== Motile sperm domain-containing protein 2 (APZ42_010946) in Daphnia magna ==

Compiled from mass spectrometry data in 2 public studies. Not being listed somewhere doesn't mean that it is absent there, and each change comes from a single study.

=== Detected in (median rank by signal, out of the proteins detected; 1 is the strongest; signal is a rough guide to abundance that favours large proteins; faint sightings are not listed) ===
  gut; rank 990 of 5000 (1 study)
  whole body; rank 1700 of 4400 (1 study)
  whole organism; rank 1300 of 2300 (1 study)